Proteome of isolated mouse glomeruli from healthy, nephritic and mycophenolate-treated young mice [1-364 of 4006]

Glomeruli were isolated by magnetic bead perfusion from the kidneys of young wild-type mice. Some mice were healthy controls, and others had nephrotoxic serum nephritis, an antibody-triggered injury of the glomerular filter that causes proteinuria. Nephritic mice received either vehicle or mycophenolate mofetil for one week. Mycophenolate mofetil is an immunosuppressant whose active form, mycophenolic acid, inhibits IMPDH and so limits guanine nucleotide synthesis. The list pools all of these conditions.

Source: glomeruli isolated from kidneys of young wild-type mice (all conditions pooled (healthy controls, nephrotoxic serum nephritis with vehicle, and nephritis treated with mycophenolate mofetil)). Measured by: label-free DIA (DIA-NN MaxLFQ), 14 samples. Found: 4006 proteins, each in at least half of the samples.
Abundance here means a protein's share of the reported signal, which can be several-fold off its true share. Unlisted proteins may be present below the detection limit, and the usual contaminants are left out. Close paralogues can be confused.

  Sodium/potassium-transporting ATPase subunit alpha-1 (Atp1a1) — 1.9%
  Histone H1.2 (H1-2) — 1.9%
  ATP synthase F(1) complex catalytic subunit beta, mitochondrial (Atp5f1b) — 1.4%
  Histone H4 (H4c1) — 1%
  Actin, cytoplasmic 1 (Actb/Actg1) — 1%
  Ras-related protein Rap-1A (Rap1a) — 0.83%
  ATP synthase peripheral stalk subunit b, mitochondrial (Atp5pb) — 0.76%
  Histone H2B type 1-M (H2bc14) — 0.69%
  Laminin subunit gamma-1 (Lamc1) — 0.66%
  ATP synthase F(0) complex subunit e, mitochondrial (Atp5me) — 0.62%
  Cytochrome b-c1 complex subunit Rieske, mitochondrial (Uqcrfs1) — 0.6%
  Sodium/potassium-transporting ATPase subunit beta-1 (Atp1b1) — 0.57%
  Myosin-9 (Myh9) — 0.54%
  Histone H1.0 (H1-0) — 0.48%
  5'-nucleotidase (Nt5e) — 0.45%
  Annexin A2 (Anxa2) — 0.45%
  Elongation factor 1-alpha 1 (Eef1a1) — 0.43%
  Dihydrolipoyllysine-residue succinyltransferase component of 2-oxoglutarate dehydrogenase complex, mitochondrial (Dlst) — 0.42%
  Non-selective voltage-gated ion channel VDAC2 (Vdac2) — 0.41%
  NAD(P) transhydrogenase, mitochondrial (Nnt) — 0.39%
  Cytochrome b-c1 complex subunit 2, mitochondrial (Uqcrc2) — 0.39%
  ADP/ATP translocase 2 (Slc25a5) — 0.38%
  ATP synthase F(1) complex subunit alpha, mitochondrial (Atp5f1a) — 0.37%
  Laminin subunit alpha-5 (Lama5) — 0.35%
  Gelsolin (Gsn) — 0.35%
  ADP/ATP translocase 1 (Slc25a4) — 0.35%
  Heat shock cognate 71 kDa protein (Hspa8) — 0.34%
  Heat shock protein HSP 90-beta (Hsp90ab1) — 0.34%
  Integrin beta-1 (Itgb1) — 0.33%
  Cytochrome c oxidase subunit 4 isoform 1, mitochondrial (Cox4i1) — 0.32%
  Malate dehydrogenase, mitochondrial (Mdh2) — 0.32%
  Prelamin-A/C (Lmna) — 0.31%
  Dipeptidyl peptidase 4 (Dpp4) — 0.3%
  Succinate dehydrogenase [ubiquinone] flavoprotein subunit, mitochondrial (Sdha) — 0.3%
  Collagen alpha-3(IV) chain (Col4a3) — 0.3%
  Trifunctional enzyme subunit beta, mitochondrial (Hadhb) — 0.3%
  ATP synthase F(1) complex subunit gamma, mitochondrial (Atp5f1c) — 0.29%
  Tubulin alpha-1C chain (Tuba1c) — 0.29%
  Endoplasmin (Hsp90b1) — 0.29%
  Ras-related protein Rab-11B (Rab11b) — 0.29%
  Succinate--CoA ligase [ADP/GDP-forming] subunit alpha, mitochondrial (Suclg1) — 0.28%
  ATP synthase peripheral stalk subunit OSCP, mitochondrial (Atp5po) — 0.28%
  Moesin (Msn) — 0.27%
  14-3-3 protein gamma (Ywhag) — 0.26%
  Prohibitin 1 (Phb1) — 0.26%
  Polyubiquitin-B (Ubb/Ubc/Rps27a/…) — 0.26%
  MICOS complex subunit Mic60 (Immt) — 0.26%
  Aconitate hydratase, mitochondrial (Aco2) — 0.26%
  Guanine nucleotide-binding protein G(i) subunit alpha-2 (Gnai2) — 0.26%
  Argininosuccinate synthase (Ass1) — 0.25%
  Lamin-B1 (Lmnb1) — 0.25%
  Solute carrier family 35 member E3 (Slc35e3) — 0.25%, found in 12 of 14
  Unconventional myosin-Ic (Myo1c) — 0.25%
  2-oxoglutarate dehydrogenase complex component E1 (Ogdh) — 0.25%
  Nidogen-1 (Nid1) — 0.25%
  Sorcin (Sri) — 0.25%
  Hexokinase-1 (Hk1) — 0.25%
  NADH dehydrogenase [ubiquinone] 1 beta subcomplex subunit 11, mitochondrial (Ndufb11) — 0.24%
  Endoplasmic reticulum chaperone BiP (Hspa5) — 0.24%
  Tropomyosin alpha-4 chain (Tpm4) — 0.24%
  Core histone macro-H2A.1 (Macroh2a1) — 0.24%
  Ras-related protein Rab-5C (Rab5c) — 0.23%
  Histone H3.3C (H3-5/H3-3a) — 0.23%
  Histone H2A type 1-K (H2ac15) — 0.23%
  10 kDa heat shock protein, mitochondrial (Hspe1) — 0.23%
  CD151 antigen (Cd151) — 0.22%, found in 13 of 14
  Integrin alpha-3 (Itga3) — 0.22%
  Transforming protein RhoA (Rhoa) — 0.22%
  Guanine nucleotide-binding protein G(I)/G(S)/G(T) subunit beta-1 (Gnb1) — 0.21%
  Tropomyosin alpha-1 chain (Tpm1) — 0.21%
  Small ribosomal subunit protein eS1 (Rps3a) — 0.21%
  Glutamyl aminopeptidase (Enpep) — 0.21%
  Non-selective voltage-gated ion channel VDAC1 (Vdac1) — 0.21%
  Heterogeneous nuclear ribonucleoprotein U (Hnrnpu) — 0.21%
  Amino acid transporter heavy chain SLC3A2 (Slc3a2) — 0.21%
  Cytochrome c oxidase subunit NDUFA4 (Ndufa4) — 0.21%
  Succinate dehydrogenase [ubiquinone] iron-sulfur subunit, mitochondrial (Sdhb) — 0.21%
  Calreticulin (Calr) — 0.21%
  Electron transfer flavoprotein subunit beta (Etfb) — 0.2%
  Peptidyl-prolyl cis-trans isomerase A (Ppia) — 0.2%
  Myosin-10 (Myh10) — 0.2%
  Cytochrome c oxidase subunit 6C (Cox6c) — 0.2%
  Cytochrome b-c1 complex subunit 1, mitochondrial (Uqcrc1) — 0.19%
  Laminin subunit beta-1 (Lamb1) — 0.19%
  ATP synthase peripheral stalk subunit d, mitochondrial (Atp5pd) — 0.19%
  Laminin subunit beta-2 (Lamb2) — 0.19%
  Guanine nucleotide-binding protein G(I)/G(S)/G(T) subunit beta-2 (Gnb2) — 0.19%
  Malate dehydrogenase, cytoplasmic (Mdh1) — 0.19%
  Solute carrier family 25 member 3 (Slc25a3) — 0.18%
  60 kDa heat shock protein, mitochondrial (Hspd1) — 0.18%
  Non-histone chromosomal protein HMG-17 (Hmgn2) — 0.18%
  Glyceraldehyde-3-phosphate dehydrogenase (Gapdh) — 0.18%
  Myosin light polypeptide 6 (Myl6) — 0.18%
  Pyruvate carboxylase, mitochondrial (Pc) — 0.18%
  Dolichyl-diphosphooligosaccharide--protein glycosyltransferase subunit 1 (Rpn1) — 0.18%
  Pyruvate dehydrogenase E1 component subunit beta, mitochondrial (Pdhb) — 0.18%
  Nuclear ubiquitous casein and cyclin-dependent kinase substrate 1 (Nucks1) — 0.18%
  Isocitrate dehydrogenase [NADP], mitochondrial (Idh2) — 0.17%
  Annexin A1 (Anxa1) — 0.17%
  Catalase (Cat) — 0.17%
  Large ribosomal subunit protein eL22 (Rpl22) — 0.17%
  Collagen alpha-1(IV) chain (Col4a1) — 0.17%
  Deoxynucleotidyltransferase terminal-interacting protein 2 (Dnttip2) — 0.16%, found in 13 of 14
  Large ribosomal subunit protein uL5 (Rpl11) — 0.16%
  Cofilin-1 (Cfl1) — 0.16%
  Annexin A5 (Anxa5) — 0.16%
  Small ribosomal subunit protein eS25 (Rps25) — 0.16%
  Collagen alpha-4(IV) chain (Col4a4) — 0.16%
  Acyl-coenzyme A thioesterase 13 (Acot13) — 0.16%
  Probable ATP-dependent RNA helicase DDX5 (Ddx5) — 0.16%
  Filamin-A (Flna) — 0.15%
  NADH dehydrogenase [ubiquinone] 1 subunit C2 (Ndufc2) — 0.15%, found in 11 of 14
  Acetyl-CoA acetyltransferase, mitochondrial (Acat1) — 0.15%
  Collagen alpha-2(IV) chain (Col4a2) — 0.15%
  Glutamate dehydrogenase 1, mitochondrial (Glud1) — 0.15%
  Phospholipid scramblase 1 (Plscr1) — 0.15%
  Laminin subunit alpha-2 (Lama2) — 0.15%
  Talin-1 (Tln1) — 0.15%
  Peroxisomal bifunctional enzyme (Ehhadh) — 0.15%
  Large ribosomal subunit protein uL14 (Rpl23) — 0.15%
  Spectrin alpha chain, non-erythrocytic 1 (Sptan1) — 0.14%
  Histone H1.5 (H1-5) — 0.14%
  Basigin (Bsg) — 0.14%
  Spectrin beta chain, non-erythrocytic 1 (Sptbn1) — 0.14%
  Succinate--CoA ligase [ADP-forming] subunit beta, mitochondrial (Sucla2) — 0.14%
  14-3-3 protein zeta/delta (Ywhaz) — 0.14%
  Trifunctional enzyme subunit alpha, mitochondrial (Hadha) — 0.14%
  Translocon-associated protein subunit alpha (Ssr1) — 0.14%
  Glycine N-acyltransferase-like protein Keg1 (Keg1) — 0.14%
  Small ribosomal subunit protein uS10 (Rps20) — 0.13%
  Calnexin (Canx) — 0.13%
  Myosin regulatory light chain 12B (Myl12b) — 0.13%
  Sterol carrier protein 2 (Scp2) — 0.13%
  2,4-dienoyl-CoA reductase [(3E)-enoyl-CoA-producing], mitochondrial (Decr1) — 0.13%
  Basal cell adhesion molecule (Bcam) — 0.13%
  Intercellular adhesion molecule 2 (Icam2) — 0.13%
  Integrin alpha-1 (Itga1) — 0.13%
  Low-density lipoprotein receptor-related protein 2 (Lrp2) — 0.13%
  Basement membrane-specific heparan sulfate proteoglycan core protein (Hspg2) — 0.13%
  Heterogeneous nuclear ribonucleoprotein D0 (Hnrnpd) — 0.13%
  Peroxiredoxin-1 (Prdx1) — 0.13%
  Large ribosomal subunit protein eL8 (Rpl7a) — 0.13%
  Dihydrolipoyllysine-residue acetyltransferase component of pyruvate dehydrogenase complex, mitochondrial (Dlat) — 0.13%
  14-3-3 protein epsilon (Ywhae) — 0.13%
  Isocitrate dehydrogenase [NAD] subunit alpha, mitochondrial (Idh3a) — 0.13%
  Protein disulfide-isomerase A3 (Pdia3) — 0.13%
  Electron transfer flavoprotein subunit alpha, mitochondrial (Etfa) — 0.13%
  Splicing factor, proline- and glutamine-rich (Sfpq) — 0.12%
  Stress-70 protein, mitochondrial (Hspa9) — 0.12%
  Heterogeneous nuclear ribonucleoprotein A/B (Hnrnpab) — 0.12%
  Synaptophysin-like protein 1 (Sypl1) — 0.12%
  Ras-related protein Rab-7a (Rab7a) — 0.12%
  Nucleolin (Ncl) — 0.12%
  Reticulon-3 (Rtn3) — 0.12%
  Hemoglobin subunit beta-1 (Hbb-b1) — 0.12%
  Elongation factor Tu, mitochondrial (Tufm) — 0.12%
  3-ketoacyl-CoA thiolase, mitochondrial (Acaa2) — 0.12%
  NADH dehydrogenase [ubiquinone] 1 beta subcomplex subunit 10 (Ndufb10) — 0.12%
  Podocalyxin (Podxl) — 0.12%
  Dihydrolipoyl dehydrogenase, mitochondrial (Dld) — 0.12%
  Endoglin (Eng) — 0.12%
  Allograft inflammatory factor 1-like (Aif1l) — 0.12%
  ATP synthase peripheral stalk subunit F6, mitochondrial (Atp5pf) — 0.12%
  NADH dehydrogenase [ubiquinone] flavoprotein 1, mitochondrial (Ndufv1) — 0.12%
  Large ribosomal subunit protein uL1 (Rpl10a) — 0.12%
  NADH-ubiquinone oxidoreductase 75 kDa subunit, mitochondrial (Ndufs1) — 0.12%
  MICOS complex subunit Mic19 (Chchd3) — 0.11%
  Enoyl-CoA hydratase, mitochondrial (Echs1) — 0.11%
  GTP:AMP phosphotransferase AK3, mitochondrial (Ak3) — 0.11%
  ATP synthase F(1) complex subunit delta, mitochondrial (Atp5f1d) — 0.11%
  NADH dehydrogenase [ubiquinone] flavoprotein 2, mitochondrial (Ndufv2) — 0.11%
  Fructose-bisphosphate aldolase B (Aldob) — 0.11%
  Succinyl-CoA:3-ketoacid coenzyme A transferase 1, mitochondrial (Oxct1) — 0.11%
  Methylmalonate-semialdehyde/malonate-semialdehyde dehydrogenase [acylating], mitochondrial (Aldh6a1) — 0.11%
  Calmodulin-1 (Calm1/Calm2/Calm3) — 0.11%
  GTP-binding nuclear protein Ran (Ran) — 0.11%
  Hematopoietic progenitor cell antigen CD34 (Cd34) — 0.11%
  Nucleophosmin (Npm1) — 0.11%
  NADH dehydrogenase [ubiquinone] 1 beta subcomplex subunit 3 (Ndufb3) — 0.11%
  Radixin (Rdx) — 0.11%
  L-lactate dehydrogenase B chain (Ldhb) — 0.11%
  Small ribosomal subunit protein uS3 (Rps3) — 0.11%
  NADH dehydrogenase [ubiquinone] 1 alpha subcomplex subunit 8 (Ndufa8) — 0.11%
  Non-selective voltage-gated ion channel VDAC3 (Vdac3) — 0.11%
  Alpha-enolase (Eno1) — 0.11%
  Peptidyl-prolyl cis-trans isomerase B (Ppib) — 0.11%
  Small ribosomal subunit protein uS9 (Rps16) — 0.11%
  Very long-chain specific acyl-CoA dehydrogenase, mitochondrial (Acadvl) — 0.1%
  Alpha-actinin-4 (Actn4) — 0.1%
  Heterogeneous nuclear ribonucleoproteins A2/B1 (Hnrnpa2b1) — 0.1%
  Clathrin heavy chain 1 (Cltc) — 0.1%
  Alkaline phosphatase, tissue-nonspecific isozyme (Alpl) — 0.1%
  Myosin regulatory light polypeptide 9 (Myl9) — 0.1%
  Medium-chain specific acyl-CoA dehydrogenase, mitochondrial (Acadm) — 0.1%
  ATP-dependent RNA helicase A (Dhx9) — 0.1%
  Activated RNA polymerase II transcriptional coactivator p15 (Sub1) — 0.099%
  Na(+)/H(+) exchange regulatory cofactor NHE-RF3 (Pdzk1) — 0.098%
  Protein disulfide-isomerase (P4hb) — 0.097%
  Prohibitin-2 (Phb2) — 0.096%
  Annexin A11 (Anxa11) — 0.096%
  Electron transfer flavoprotein-ubiquinone oxidoreductase, mitochondrial (Etfdh) — 0.095%
  Organic anion transporter 3 (Slc22a8) — 0.095%, found in 13 of 14
  Ezrin (Ezr) — 0.095%
  Peroxiredoxin-5, mitochondrial (Prdx5) — 0.094%
  ATPase inhibitor, mitochondrial (Atp5if1) — 0.094%, found in 11 of 14
  Small ribosomal subunit protein eS12 (Rps12) — 0.093%
  Fumarate hydratase, mitochondrial (Fh) — 0.093%
  Long-chain-fatty-acid--CoA ligase 1 (Acsl1) — 0.093%
  Large ribosomal subunit protein eL30 (Rpl30) — 0.093%
  NADH dehydrogenase [ubiquinone] 1 alpha subcomplex subunit 10, mitochondrial (Ndufa10) — 0.093%
  Dehydrogenase/reductase SDR family member 4 (Dhrs4) — 0.093%
  Vinculin (Vcl) — 0.092%
  Large ribosomal subunit protein uL24 (Rpl26) — 0.092%
  Solute carrier organic anion transporter family member 2A1 (Slco2a1) — 0.092%
  Epoxide hydrolase 1 (Ephx1) — 0.091%
  Nidogen-2 (Nid2) — 0.09%
  NADH dehydrogenase [ubiquinone] 1 alpha subcomplex subunit 5 (Ndufa5) — 0.089%
  Vimentin (Vim) — 0.088%
  Electrogenic aspartate/glutamate antiporter SLC25A13, mitochondrial (Slc25a13) — 0.088%
  UDP-glucuronosyltransferase 3A2 (Ugt3a2) — 0.088%
  Alpha-actinin-1 (Actn1) — 0.088%
  Large ribosomal subunit protein uL23 (Rpl23a) — 0.087%
  Ras-related protein Ral-B (Ralb) — 0.087%
  Ras-related protein Rab-14 (Rab14) — 0.087%
  GTPase KRas (Kras) — 0.087%
  EH domain-containing protein 3 (Ehd3) — 0.086%
  Heterogeneous nuclear ribonucleoprotein A3 (Hnrnpa3) — 0.086%
  Triosephosphate isomerase (Tpi1) — 0.086%
  Annexin A7 (Anxa7) — 0.085%
  NADH dehydrogenase [ubiquinone] 1 beta subcomplex subunit 6 (Ndufb6) — 0.085%
  Phosphoglycerate kinase 1 (Pgk1) — 0.084%
  Synaptic vesicle membrane protein VAT-1 homolog (Vat1) — 0.084%, found in 12 of 14
  Phospholipid scramblase 2 (Plscr2) — 0.084%, found in 13 of 14
  Unconventional myosin-Id (Myo1d) — 0.084%
  Ras-related protein Rab-35 (Rab35) — 0.083%
  Choline dehydrogenase, mitochondrial (Chdh) — 0.083%
  14-3-3 protein beta/alpha (Ywhab) — 0.083%
  Neutral cholesterol ester hydrolase 1 (Nceh1) — 0.083%
  Carnitine O-palmitoyltransferase 1, liver isoform (Cpt1a) — 0.082%
  Thioredoxin (Txn) — 0.082%
  NADH dehydrogenase [ubiquinone] iron-sulfur protein 4, mitochondrial (Ndufs4) — 0.081%
  Collectrin (Cltrn) — 0.079%
  Acyl-coenzyme A synthetase ACSM2, mitochondrial (Acsm2) — 0.079%
  Cytochrome b-c1 complex subunit 7 (Uqcrb) — 0.079%
  Complex I assembly factor ACAD9, mitochondrial (Acad9) — 0.079%
  Collagen alpha-2(VI) chain (Col6a2) — 0.077%
  Collagen alpha-2(I) chain (Col1a2) — 0.077%
  Thioredoxin-dependent peroxide reductase, mitochondrial (Prdx3) — 0.077%
  Protein NDRG1 (Ndrg1) — 0.077%
  Heterogeneous nuclear ribonucleoproteins C1/C2 (Hnrnpc) — 0.076%
  Cytochrome b5 (Cyb5a) — 0.074%, found in 13 of 14
  ATP synthase F(0) complex subunit g, mitochondrial (Atp5mg) — 0.074%
  Transcriptional activator protein Pur-alpha (Pura) — 0.074%
  Solute carrier family 12 member 1 (Slc12a1) — 0.073%
  Long-chain fatty acid transport protein 2 (Slc27a2) — 0.073%
  Sarcoplasmic/endoplasmic reticulum calcium ATPase 2 (Atp2a2) — 0.073%
  NADH dehydrogenase [ubiquinone] 1 beta subcomplex subunit 4 (Ndufb4) — 0.072%
  Sodium/potassium-transporting ATPase subunit beta-3 (Atp1b3) — 0.072%
  Solute carrier family 22 member 2 (Slc22a2) — 0.072%
  Cysteine and glycine-rich protein 1 (Csrp1) — 0.072%
  Heterogeneous nuclear ribonucleoprotein U-like protein 2 (Hnrnpul2) — 0.071%
  RNA-binding protein FUS (Fus) — 0.071%
  Small ribosomal subunit protein uS17 (Rps11) — 0.071%
  NADH dehydrogenase [ubiquinone] iron-sulfur protein 7, mitochondrial (Ndufs7) — 0.07%
  Tetraspanin-8 (Tspan8) — 0.07%
  Guanine nucleotide-binding protein subunit alpha-11 (Gna11) — 0.069%
  Sulfotransferase 1 family member D1 (Sult1d1) — 0.069%
  Large ribosomal subunit protein uL18 (Rpl5) — 0.069%
  Serine/arginine-rich splicing factor 6 (Srsf6) — 0.069%, found in 13 of 14
  Tubulin alpha-4A chain (Tuba4a) — 0.069%
  Hydroxyacyl-coenzyme A dehydrogenase, mitochondrial (Hadh) — 0.068%
  Glutathione S-transferase A2 (Gsta2) — 0.068%
  Hydroxymethylglutaryl-CoA lyase, mitochondrial (Hmgcl) — 0.068%
  Ras-related protein Rab-1A (Rab1a) — 0.068%
  Heterogeneous nuclear ribonucleoprotein K (Hnrnpk) — 0.068%
  Delta(3,5)-Delta(2,4)-dienoyl-CoA isomerase, mitochondrial (Ech1) — 0.067%
  NADH-cytochrome b5 reductase 3 (Cyb5r3) — 0.067%
  Cytochrome c oxidase subunit 2 (Mtco2) — 0.067%, found in 11 of 14
  Fibrinogen beta chain (Fgb) — 0.067%
  Carboxylesterase 1D (Ces1d) — 0.067%
  Chromobox protein homolog 1 (Cbx1) — 0.067%
  V-type proton ATPase catalytic subunit A (Atp6v1a) — 0.066%
  Long-chain specific acyl-CoA dehydrogenase, mitochondrial (Acadl) — 0.066%
  L-lactate dehydrogenase A chain (Ldha) — 0.066%
  Podocin (Nphs2) — 0.066%
  Actin-related protein 2/3 complex subunit 3 (Arpc3) — 0.066%, found in 13 of 14
  Albumin (Alb) — 0.066%
  Annexin A4 (Anxa4) — 0.066%
  Dihydropyrimidinase-related protein 2 (Dpysl2) — 0.065%
  Large ribosomal subunit protein eL38 (Rpl38) — 0.065%
  Very-long-chain enoyl-CoA reductase (Tecr) — 0.065%
  Pyruvate kinase PKM (Pkm) — 0.065%
  Annexin A6 (Anxa6) — 0.065%
  Large ribosomal subunit protein uL30 (Rpl7) — 0.065%
  Collagen alpha-1(VI) chain (Col6a1) — 0.065%
  Laminin subunit alpha-1 (Lama1) — 0.064%
  Ras-related C3 botulinum toxin substrate 1 (Rac1) — 0.064%
  Small ribosomal subunit protein uS11 (Rps14) — 0.064%
  Integrin alpha-8 (Itga8) — 0.064%
  Small ribosomal subunit protein uS2 (Rpsa) — 0.064%
  Glutathione hydrolase 1 proenzyme (Ggt1) — 0.064%
  Carbonic anhydrase 2 (Ca2) — 0.063%
  Small ribosomal subunit protein RACK1 (Rack1) — 0.063%
  NADH dehydrogenase [ubiquinone] 1 beta subcomplex subunit 5, mitochondrial (Ndufb5) — 0.063%
  Tenascin (Tnc) — 0.063%, found in 13 of 14
  Large ribosomal subunit protein uL6 (Rpl9) — 0.063%
  Small ribosomal subunit protein eS4 (Rps4x) — 0.062%
  Fatty acid-binding protein, heart (Fabp3) — 0.062%
  Ornithine aminotransferase, mitochondrial (Oat) — 0.062%
  Large ribosomal subunit protein uL10 (Rplp0) — 0.062%
  Cathepsin D (Ctsd) — 0.061%
  Immunoglobulin heavy constant mu (Ighm) — 0.061%, found in 13 of 14
  Protein transport protein Sec61 subunit alpha isoform 1 (Sec61a1) — 0.061%
  NADH dehydrogenase [ubiquinone] 1 alpha subcomplex subunit 12 (Ndufa12) — 0.061%
  Pyruvate dehydrogenase E1 component subunit alpha, somatic form, mitochondrial (Pdha1) — 0.061%
  Enoyl-CoA delta isomerase 1, mitochondrial (Eci1) — 0.061%
  Villin-1 (Vil1) — 0.06%
  Lamina-associated polypeptide 2, isoforms beta/delta/epsilon/gamma (Tmpo) — 0.06%
  Cell division control protein 42 homolog (Cdc42) — 0.06%
  Uromodulin (Umod) — 0.06%
  LIM domain and actin-binding protein 1 (Lima1) — 0.06%
  Filamin-B (Flnb) — 0.06%
  Adenylate kinase 2, mitochondrial (Ak2) — 0.059%
  Importin subunit beta-1 (Kpnb1) — 0.059%
  Cytochrome P450 4B1 (Cyp4b1) — 0.059%
  Small ribosomal subunit protein eS19 (Rps19) — 0.059%
  Annexin A3 (Anxa3) — 0.058%
  Large ribosomal subunit protein uL11 (Rpl12) — 0.058%
  Propionyl-CoA carboxylase alpha chain, mitochondrial (Pcca) — 0.058%
  Elongation factor 1-beta (Eef1b) — 0.058%
  Leukocyte surface antigen CD47 (Cd47) — 0.058%, found in 13 of 14
  Transmembrane protein 150C (Tmem150c) — 0.057%, found in 13 of 14
  Dynamin-like GTPase OPA1, mitochondrial (Opa1) — 0.057%
  Dolichyl-diphosphooligosaccharide--protein glycosyltransferase 48 kDa subunit (Ddost) — 0.057%
  Fibrillin-1 (Fbn1) — 0.057%
  Actin-related protein 2/3 complex subunit 4 (Arpc4) — 0.057%
  Protein disulfide-isomerase A4 (Pdia4) — 0.057%
  Acyl-coenzyme A thioesterase 2, mitochondrial (Acot2) — 0.057%
  Delta-1-pyrroline-5-carboxylate dehydrogenase, mitochondrial (Aldh4a1) — 0.057%
  Isocitrate dehydrogenase [NAD] subunit gamma 1, mitochondrial (Idh3g) — 0.057%, found in 11 of 14
  Ras-related protein Rab-6A (Rab6a) — 0.057%
  V-type proton ATPase subunit E 1 (Atp6v1e1) — 0.056%
  Transmembrane emp24 domain-containing protein 10 (Tmed10) — 0.056%
  Tubulointerstitial nephritis antigen-like (Tinagl1) — 0.056%
  Large ribosomal subunit protein eL6 (Rpl6) — 0.056%
  Junctional adhesion molecule A (F11r) — 0.056%
  Mitochondrial 2-oxoglutarate/malate carrier protein (Slc25a11) — 0.056%
  Cytochrome b-c1 complex subunit 8 (Uqcrq) — 0.055%
  Na(+)/H(+) exchange regulatory cofactor NHE-RF2 (Nherf2) — 0.055%
  Large ribosomal subunit protein uL22 (Rpl17) — 0.055%
  Succinate--CoA ligase [GDP-forming] subunit beta, mitochondrial (Suclg2) — 0.055%
  Sorbitol dehydrogenase (Sord) — 0.055%
  Transketolase (Tkt) — 0.055%
  Integrin alpha-6 (Itga6) — 0.055%
  Protein NipSnap homolog 1 (Nipsnap1) — 0.055%
  Caveolae-associated protein 2 (Cavin2) — 0.055%
  Large ribosomal subunit protein P2 (Rplp2) — 0.054%
  Sarcoplasmic/endoplasmic reticulum calcium ATPase 3 (Atp2a3) — 0.054%
  Protein S100-G (S100g) — 0.054%
  Mitochondrial amidoxime reducing component 2 (Mtarc2) — 0.054%
  Aldehyde dehydrogenase, mitochondrial (Aldh2) — 0.054%
  Protein mago nashi homolog (Magoh/Magohb) — 0.053%
  CD9 antigen (Cd9) — 0.053%
  AP-2 complex subunit mu (Ap2m1) — 0.053%, found in 13 of 14

Values are each protein's share of the total measured intensity, not absolute amounts. Components of the glomerular basement membrane rank high, including laminin gamma-1 and alpha-5 and collagen IV alpha-3. Histones, the sodium pump subunits Atp1a1 and Atp1b1, and many mitochondrial respiratory-chain and ATP synthase proteins are also near the top. The mitochondrial proteins, the sodium pump and Dpp4 may partly come from tubule fragments that co-purify with bead-isolated glomeruli. These tubule-associated proteins outrank classic podocyte markers such as nephrin and podocin, which are not among the most abundant proteins, so the material is less pure than whole glomeruli alone.